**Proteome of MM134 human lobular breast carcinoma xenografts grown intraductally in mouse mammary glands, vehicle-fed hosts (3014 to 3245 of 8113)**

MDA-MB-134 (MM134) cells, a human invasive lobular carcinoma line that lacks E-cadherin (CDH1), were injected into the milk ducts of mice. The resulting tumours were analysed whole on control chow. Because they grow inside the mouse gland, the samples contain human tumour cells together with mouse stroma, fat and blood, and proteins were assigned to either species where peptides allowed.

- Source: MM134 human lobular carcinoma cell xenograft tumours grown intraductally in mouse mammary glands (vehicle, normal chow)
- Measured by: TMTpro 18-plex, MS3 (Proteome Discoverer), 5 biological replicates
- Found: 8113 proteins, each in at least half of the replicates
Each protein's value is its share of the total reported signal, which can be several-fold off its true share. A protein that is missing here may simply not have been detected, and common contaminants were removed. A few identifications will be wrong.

- Protein OS-9 (Os9) from Mus musculus | 83 ppm
- Talin-2 (Tln2) from Mus musculus | 83 ppm
- Microfibrillar-associated protein 2 (Mfap2) from Mus musculus | 83 ppm
- Septin-11 (SEPTIN11) from Homo sapiens | 83 ppm
- Phosphomannomutase 1 (PMM1) from Homo sapiens | 83 ppm
- 26S proteasome non-ATPase regulatory subunit 12 (Psmd12) from Mus musculus | 83 ppm
- Splicing factor Cactin (CACTIN) from Homo sapiens | 83 ppm
- DNA-directed RNA polymerases I, II, and III subunit RPABC1 (POLR2E) from Homo sapiens | 83 ppm
- Eukaryotic translation initiation factor 3 subunit K (Eif3k) from Mus musculus | 83 ppm
- Coiled-coil domain-containing protein 186 (CCDC186) from Homo sapiens | 83 ppm
- tRNA N6-adenosine threonylcarbamoyltransferase (OSGEP) from Homo sapiens | 83 ppm
- Mitochondrial potassium channel (CCDC51) from Homo sapiens | 83 ppm
- Ubiquitin-like modifier-activating enzyme 7 (UBA7) from Homo sapiens | 83 ppm
- Striatin-4 (Strn4) from Mus musculus | 83 ppm
- Nebulette (NEBL) from Homo sapiens | 83 ppm
- Dihydropyrimidinase-related protein 2 (DPYSL2) from Homo sapiens | 82 ppm
- Forkhead box protein P1 (FOXP1) from Homo sapiens | 82 ppm
- Zinc finger protein 428 (ZNF428) from Homo sapiens | 82 ppm
- Neural cell adhesion molecule 1 (NCAM1) from Homo sapiens | 82 ppm
- Tryptophan--tRNA ligase, cytoplasmic (Wars1) from Mus musculus | 82 ppm
- Solute carrier family 12 member 2 (SLC12A2) from Homo sapiens | 82 ppm
- Regulator of microtubule dynamics protein 3 (Rmdn3) from Mus musculus | 82 ppm
- Tetratricopeptide repeat protein 39A (TTC39A) from Homo sapiens | 82 ppm
- Pyrroline-5-carboxylate reductase 3 (PYCR3) from Homo sapiens | 82 ppm
- UBX domain-containing protein 6 (UBXN6) from Homo sapiens | 82 ppm
- MICOS complex subunit MIC25 (CHCHD6) from Homo sapiens | 82 ppm
- MKI67 FHA domain-interacting nucleolar phosphoprotein (NIFK) from Homo sapiens | 82 ppm
- Carbonic anhydrase 12 (CA12) from Homo sapiens | 82 ppm
- Exosome complex component RRP46 (EXOSC5) from Homo sapiens | 82 ppm
- Syntaxin-binding protein 3 (STXBP3) from Homo sapiens | 82 ppm
- UPF0729 protein C18orf32 (C18orf32) from Homo sapiens | 82 ppm
- Peptidyl-prolyl cis-trans isomerase FKBP8 (FKBP8) from Homo sapiens | 82 ppm
- Protein furry homolog-like (FRYL) from Homo sapiens | 81 ppm
- Nicotinamide phosphoribosyltransferase (NAMPT) from Homo sapiens | 81 ppm
- Ganglioside GM2 activator (Gm2a) from Mus musculus | 81 ppm
- Serine--tRNA ligase, cytoplasmic (Sars1) from Mus musculus | 81 ppm
- E3 ubiquitin-protein ligase DTX3L (DTX3L) from Homo sapiens | 81 ppm
- NADH dehydrogenase [ubiquinone] iron-sulfur protein 3, mitochondrial (NDUFS3) from Homo sapiens | 81 ppm
- Elongation factor 1-alpha 2 (Eef1a2) from Mus musculus | 81 ppm
- Kinesin-like protein KIF11 (KIF11) from Homo sapiens | 81 ppm
- Phosphatidylinositol-3-phosphate phosphatase MTMR1 (MTMR1) from Homo sapiens | 81 ppm
- Vacuolar protein-sorting-associated protein 25 (VPS25) from Homo sapiens | 81 ppm
- Large ribosomal subunit protein mL45 (MRPL45) from Homo sapiens | 81 ppm
- Protein SCO2 homolog, mitochondrial (SCO2) from Homo sapiens | 81 ppm
- Tyrosine-protein phosphatase non-receptor type 6 (Ptpn6) from Mus musculus | 81 ppm
- Serine hydrolase BPHL (BPHL) from Homo sapiens | 81 ppm
- Troponin T, fast skeletal muscle (Tnnt3) from Mus musculus | 81 ppm
- Neurofascin (NFASC) from Homo sapiens | 81 ppm
- LIM domain-binding protein 3 (Ldb3) from Mus musculus | 81 ppm
- Bisphosphoglycerate mutase (Bpgm) from Mus musculus | 81 ppm
- Large ribosomal subunit protein mL49 (MRPL49) from Homo sapiens | 81 ppm
- Xaa-Pro aminopeptidase 3 (XPNPEP3) from Homo sapiens | 81 ppm
- ER membrane protein complex subunit 1 (EMC1) from Homo sapiens | 81 ppm
- ADP/ATP translocase 1 (SLC25A4) from Homo sapiens | 81 ppm
- Aspartyl aminopeptidase (Dnpep) from Mus musculus | 81 ppm
- Calcium-independent phospholipase A2-gamma (PNPLA8) from Homo sapiens | 81 ppm
- ATP-dependent RNA helicase DHX29 (DHX29) from Homo sapiens | 81 ppm
- ELMO domain-containing protein 2 (ELMOD2) from Homo sapiens | 81 ppm
- Uroporphyrinogen decarboxylase (UROD) from Homo sapiens | 81 ppm
- Isocitrate dehydrogenase [NAD] subunit alpha, mitochondrial (IDH3A) from Homo sapiens | 80 ppm
- Pyruvate dehydrogenase E1 component subunit beta, mitochondrial (Pdhb) from Mus musculus | 80 ppm
- Ornithine aminotransferase, mitochondrial (Oat) from Mus musculus | 80 ppm
- Retinal rod rhodopsin-sensitive cGMP 3',5'-cyclic phosphodiesterase subunit delta (PDE6D) from Homo sapiens | 80 ppm
- Protein FAM185A (FAM185A) from Homo sapiens | 80 ppm
- Solute carrier family 12 member 7 (SLC12A7) from Homo sapiens | 80 ppm
- Puromycin-sensitive aminopeptidase (NPEPPS) from Homo sapiens | 80 ppm
- Oxysterol-binding protein-related protein 1 (OSBPL1A) from Homo sapiens | 80 ppm
- Adenylosuccinate synthetase isozyme 2 (ADSS2) from Homo sapiens | 80 ppm
- Mediator of RNA polymerase II transcription subunit 15 (MED15) from Homo sapiens | 80 ppm
- Protein S100-A16 (S100A16) from Homo sapiens | 80 ppm
- Syntaxin-12 (STX12) from Homo sapiens | 80 ppm
- ER membrane protein complex subunit 3 (Emc3) from Mus musculus | 80 ppm
- Receptor expression-enhancing protein 6 (REEP6) from Homo sapiens | 80 ppm
- Serine protease inhibitor A3N (Serpina3n) from Mus musculus | 80 ppm
- Telomeric repeat-binding factor 2-interacting protein 1 (Terf2ip) from Mus musculus | 80 ppm
- Tyrosine-protein phosphatase non-receptor type 6 (PTPN6) from Homo sapiens | 80 ppm
- Ribosomal protein S6 kinase alpha-1 (RPS6KA1) from Homo sapiens | 80 ppm
- Zyxin (ZYX) from Homo sapiens | 80 ppm
- Protein Hook homolog 2 (HOOK2) from Homo sapiens | 80 ppm
- Tetratricopeptide repeat protein 1 (Ttc1) from Mus musculus | 80 ppm
- Glucosamine-6-phosphate deaminase 1 (Gnpda1) from Mus musculus | 80 ppm
- Large ribosomal subunit protein bL32m (MRPL32) from Homo sapiens | 80 ppm
- Large ribosomal subunit protein eL14 (Rpl14) from Mus musculus | 80 ppm
- Opioid growth factor receptor (Ogfr) from Mus musculus | 80 ppm
- B box and SPRY domain-containing protein (BSPRY) from Homo sapiens | 80 ppm
- Acyl-coenzyme A thioesterase 9, mitochondrial (ACOT9) from Homo sapiens | 80 ppm
- ELAV-like protein 1 (ELAVL1) from Homo sapiens | 80 ppm
- Prolyl 3-hydroxylase OGFOD1 (OGFOD1) from Homo sapiens | 80 ppm
- SRC kinase signaling inhibitor 1 (SRCIN1) from Homo sapiens | 80 ppm
- 26S proteasome non-ATPase regulatory subunit 1 (PSMD1) from Homo sapiens | 80 ppm
- 28 kDa heat- and acid-stable phosphoprotein (Pdap1) from Mus musculus | 80 ppm
- Large ribosomal subunit protein P1 (Rplp1) from Mus musculus | 80 ppm
- Charged multivesicular body protein 2a (CHMP2A) from Homo sapiens | 80 ppm
- Transforming protein RhoA (RHOA) from Homo sapiens | 80 ppm
- ATP synthase F(0) complex subunit e, mitochondrial (Atp5me) from Mus musculus | 80 ppm
- Phosphatidylserine lipase ABHD16A (ABHD16A) from Homo sapiens | 80 ppm
- Ubiquitin-conjugating enzyme E2 variant 1 (UBE2V1) from Homo sapiens | 80 ppm
- Intersectin-2 (ITSN2) from Homo sapiens | 80 ppm
- 3-hydroxyisobutyryl-CoA hydrolase, mitochondrial (HIBCH) from Homo sapiens | 79 ppm
- Small nuclear ribonucleoprotein Sm D1 (SNRPD1) from Homo sapiens | 79 ppm
- Exosome complex component RRP40 (EXOSC3) from Homo sapiens | 79 ppm
- Cyclin-dependent kinase 12 (CDK12) from Homo sapiens | 79 ppm
- Pachytene checkpoint protein 2 homolog (TRIP13) from Homo sapiens | 79 ppm
- Pleckstrin homology domain-containing family O member 2 (Plekho2) from Mus musculus | 79 ppm
- Protein mono-ADP-ribosyltransferase PARP14 (PARP14) from Homo sapiens | 79 ppm
- T-complex protein 1 subunit delta (CCT4) from Homo sapiens | 79 ppm
- Sodium-coupled neutral amino acid symporter 1 (SLC38A1) from Homo sapiens | 79 ppm
- 3-hydroxyacyl-CoA dehydrogenase type-2 (Hsd17b10) from Mus musculus | 79 ppm
- Condensin complex subunit 1 (NCAPD2) from Homo sapiens | 79 ppm
- ATP synthase peripheral stalk subunit b, mitochondrial (Atp5pb) from Mus musculus | 79 ppm
- Serine/arginine-rich splicing factor 4 (SRSF4) from Homo sapiens | 79 ppm
- Histidine-rich glycoprotein (Hrg) from Mus musculus | 79 ppm
- InaD-like protein (PATJ) from Homo sapiens | 79 ppm
- Guanine nucleotide-binding protein G(q) subunit alpha (GNAQ) from Homo sapiens | 79 ppm
- ADP-ribose pyrophosphatase, mitochondrial (NUDT9) from Homo sapiens | 79 ppm
- DNA damage-binding protein 1 (DDB1) from Homo sapiens | 79 ppm
- Surfeit locus protein 6 (SURF6) from Homo sapiens | 79 ppm
- Serum paraoxonase/lactonase 3 (Pon3) from Mus musculus | 79 ppm
- Ubiquitin-like protein ISG15 (Isg15) from Mus musculus | 79 ppm
- Proteasome subunit beta type-2 (Psmb2) from Mus musculus | 79 ppm
- Transcription elongation factor SPT6 (SUPT6H) from Homo sapiens | 79 ppm
- Polyadenylate-binding protein-interacting protein 2 (PAIP2) from Homo sapiens | 79 ppm
- Coiled-coil domain-containing protein 117 (CCDC117) from Homo sapiens | 79 ppm
- Pre-mRNA-processing factor 40 homolog B (PRPF40B) from Homo sapiens | 79 ppm
- Enhancer of mRNA-decapping protein 3 (EDC3) from Homo sapiens | 78 ppm
- CD44 antigen (Cd44) from Mus musculus | 78 ppm
- Ethylmalonyl-CoA decarboxylase (Echdc1) from Mus musculus | 78 ppm
- Cingulin (Cgn) from Mus musculus | 78 ppm
- Mitochondrial coenzyme A diphosphatase NUDT8 (NUDT8) from Homo sapiens | 78 ppm
- Fructose-bisphosphate aldolase A (Aldoa) from Mus musculus | 78 ppm
- Isopentenyl-diphosphate Delta-isomerase 1 (IDI1) from Homo sapiens | 78 ppm
- Rab GDP dissociation inhibitor beta (Gdi2) from Mus musculus | 78 ppm
- WD repeat-containing protein 1 (Wdr1) from Mus musculus | 78 ppm
- Double-strand break repair protein MRE11 (MRE11) from Homo sapiens | 78 ppm
- Glycoprotein endo-alpha-1,2-mannosidase-like protein (MANEAL) from Homo sapiens | 78 ppm
- AT-rich interactive domain-containing protein 4B (ARID4B) from Homo sapiens | 78 ppm
- Enoyl-CoA delta isomerase 2 (Eci2) from Mus musculus | 78 ppm
- Cytoplasmic aconitate hydratase (Aco1) from Mus musculus | 78 ppm
- Leucine-rich repeat-containing protein 1 (LRRC1) from Homo sapiens | 78 ppm
- UPF0690 protein C1orf52 (C1orf52) from Homo sapiens | 78 ppm
- Sorting nexin-5 (Snx5) from Mus musculus | 78 ppm
- DNA replication complex GINS protein PSF2 (Gins2) from Mus musculus | 78 ppm
- Peptidyl-prolyl cis-trans isomerase FKBP9 (FKBP9) from Homo sapiens | 78 ppm
- cAMP-dependent protein kinase type II-alpha regulatory subunit (Prkar2a) from Mus musculus | 78 ppm
- Calpain-2 catalytic subunit (Capn2) from Mus musculus | 78 ppm
- Delta-1-pyrroline-5-carboxylate synthase (ALDH18A1) from Homo sapiens | 78 ppm
- SCY1-like protein 2 (SCYL2) from Homo sapiens | 78 ppm
- Alcohol dehydrogenase 1 (Adh1) from Mus musculus | 78 ppm
- Calcium-transporting ATPase type 2C member 1 (ATP2C1) from Homo sapiens | 78 ppm
- Signal transducer and activator of transcription 2 (STAT2) from Homo sapiens | 78 ppm
- Small ribosomal subunit protein mS23 (MRPS23) from Homo sapiens | 78 ppm
- Thiosulfate sulfurtransferase (TST) from Homo sapiens | 78 ppm
- Bifunctional methylenetetrahydrofolate dehydrogenase/cyclohydrolase, mitochondrial (MTHFD2) from Homo sapiens | 78 ppm
- Haloacid dehalogenase-like hydrolase domain-containing protein 2 (HDHD2) from Homo sapiens | 78 ppm
- Putative protein-lysine deacylase ABHD14B (Abhd14b) from Mus musculus | 78 ppm
- ATP-binding cassette sub-family D member 2 (Abcd2) from Mus musculus | 78 ppm
- Secretory carrier-associated membrane protein 1 (SCAMP1) from Homo sapiens | 78 ppm
- ATP-dependent RNA helicase DDX1 (Ddx1) from Mus musculus | 78 ppm
- Calcium-dependent secretion activator 1 (CADPS) from Homo sapiens | 78 ppm
- Protein mono-ADP-ribosyltransferase PARP9 (PARP9) from Homo sapiens | 78 ppm
- Uroporphyrinogen-III synthase (Mgu) from Homo sapiens | 78 ppm
- WD repeat-containing protein 36 (WDR36) from Homo sapiens | 78 ppm
- AP2-associated protein kinase 1 (Aak1) from Mus musculus | 78 ppm
- UPF0598 protein C8orf82 (C8orf82) from Homo sapiens | 78 ppm
- LIM and calponin homology domains-containing protein 1 (LIMCH1) from Homo sapiens | 77 ppm
- Negative elongation factor A (NELFA) from Homo sapiens | 77 ppm
- 3-ketoacyl-CoA thiolase, mitochondrial (Acaa2) from Mus musculus | 77 ppm
- CTP synthase 1 (CTPS1) from Homo sapiens | 77 ppm
- Homeobox protein cut-like 1 (CUX1) from Homo sapiens | 77 ppm
- Mitotic spindle assembly checkpoint protein MAD2A (MAD2L1) from Homo sapiens | 77 ppm
- Oxysterol-binding protein-related protein 8 (OSBPL8) from Homo sapiens | 77 ppm
- Histone deacetylase 4 (HDAC4) from Homo sapiens | 77 ppm
- Propionyl-CoA carboxylase alpha chain, mitochondrial (Pcca) from Mus musculus | 77 ppm
- Frataxin, mitochondrial (FXN) from Homo sapiens | 77 ppm
- FK506-binding protein-like (FKBPL) from Homo sapiens | 77 ppm
- G patch domain-containing protein 8 (GPATCH8) from Homo sapiens | 77 ppm
- Ubiquitin-ribosomal protein eS31 fusion protein (RPS27A) from Homo sapiens | 77 ppm
- Thyroid hormone receptor-associated protein 3 (Thrap3) from Mus musculus | 77 ppm
- Mitochondrial import inner membrane translocase subunit Tim22 (Timm22) from Mus musculus | 77 ppm
- Immunoglobulin superfamily member 8 (IGSF8) from Homo sapiens | 77 ppm
- Coiled-coil domain-containing protein 134 (CCDC134) from Homo sapiens | 77 ppm
- Rho GTPase-activating protein 12 (ARHGAP12) from Homo sapiens | 77 ppm
- Neprilysin (Mme) from Mus musculus | 77 ppm
- Probable ATP-dependent RNA helicase DDX46 (DDX46) from Homo sapiens | 77 ppm
- Solute carrier family 12 member 5 (SLC12A5) from Homo sapiens | 77 ppm
- Transmembrane 9 superfamily member 4 (TM9SF4) from Homo sapiens | 77 ppm
- Thiopurine S-methyltransferase (TPMT) from Homo sapiens | 77 ppm
- Receptor-type tyrosine-protein phosphatase C (Ptprc) from Mus musculus | 77 ppm
- Phosphatidylinositol 4-kinase beta (PI4KB) from Homo sapiens | 77 ppm
- V-type proton ATPase subunit D (Atp6v1d) from Mus musculus | 77 ppm
- Leucine-rich repeat-containing protein 59 (Lrrc59) from Mus musculus | 77 ppm
- Histamine N-methyltransferase (HNMT) from Homo sapiens | 77 ppm
- Insulin receptor (INSR) from Homo sapiens | 77 ppm
- Protein phosphatase 1 regulatory subunit 7 (Ppp1r7) from Mus musculus | 77 ppm
- Nonsense-mediated mRNA decay factor SMG8 (SMG8) from Homo sapiens | 76 ppm
- Cytosolic 5'-nucleotidase 3A (NT5C3A) from Homo sapiens | 76 ppm
- Glutaminase kidney isoform, mitochondrial (GLS) from Homo sapiens | 76 ppm
- DnaJ homolog subfamily B member 12 (DNAJB12) from Homo sapiens | 76 ppm
- Bystin (BYSL) from Homo sapiens | 76 ppm
- Threonine synthase-like 2 (THNSL2) from Homo sapiens | 76 ppm
- Guanine nucleotide-exchange factor SEC12 (Preb) from Mus musculus | 76 ppm
- ATP-dependent 6-phosphofructokinase, muscle type (Pfkm) from Mus musculus | 76 ppm
- Cytochrome P450 2F2 (Cyp2f2) from Mus musculus | 76 ppm
- Metaxin-1 (MTX1) from Homo sapiens | 76 ppm
- Acyl-coenzyme A thioesterase THEM4 (THEM4) from Homo sapiens | 76 ppm
- Guanidinoacetate N-methyltransferase (GAMT) from Homo sapiens | 76 ppm
- Retinol dehydrogenase 11 (RDH11) from Homo sapiens | 76 ppm
- NADH dehydrogenase [ubiquinone] 1 beta subcomplex subunit 7 (NDUFB7) from Homo sapiens | 76 ppm
- YTH domain-containing family protein 2 (YTHDF2) from Homo sapiens | 76 ppm
- Polyadenylate-binding protein-interacting protein 1 (PAIP1) from Homo sapiens | 76 ppm
- Zinc finger CCCH domain-containing protein 11A (ZC3H11A) from Homo sapiens | 76 ppm
- Tenascin-X (TNXB) from Homo sapiens | 76 ppm
- L-xylulose reductase (Dcxr) from Mus musculus | 76 ppm
- Serine/threonine-protein kinase 38 (Stk38) from Mus musculus | 76 ppm
- Arginyl-tRNA--protein transferase 1 (ATE1) from Homo sapiens | 76 ppm
- Hemoglobin subunit beta-2 (Hbb-b2) from Mus musculus | 76 ppm
- EKC/KEOPS complex subunit LAGE3 (LAGE3) from Homo sapiens | 76 ppm
- Sulfhydryl oxidase 1 (Qsox1) from Mus musculus | 76 ppm
- Replication factor C subunit 2 (RFC2) from Homo sapiens | 76 ppm
- Ubiquitin-conjugating enzyme E2 G2 (UBE2G2) from Homo sapiens | 76 ppm
- Pre-B-cell leukemia transcription factor-interacting protein 1 (Pbxip1) from Mus musculus | 76 ppm
- Ubiquilin-1 (Ubqln1) from Mus musculus | 76 ppm
- Vesicle-associated membrane protein 7 (VAMP7) from Homo sapiens | 76 ppm
- ATPase family AAA domain-containing protein 3A (ATAD3A) from Homo sapiens | 76 ppm
- Protein SSXT (SS18) from Homo sapiens | 76 ppm
- Lymphocyte antigen 6C1 (Ly6c1) from Mus musculus | 76 ppm
- Translocation protein SEC63 homolog (SEC63) from Homo sapiens | 76 ppm
- Interferon-induced GTP-binding protein Mx1 (MX1) from Homo sapiens | 76 ppm
- Poly(A)-specific ribonuclease PARN (PARN) from Homo sapiens | 75 ppm
- Dynactin subunit 6 (DCTN6) from Homo sapiens | 75 ppm
- WD repeat and FYVE domain-containing protein 1 (Wdfy1) from Mus musculus | 75 ppm
- Mitochondrial fission 1 protein (Fis1) from Mus musculus | 75 ppm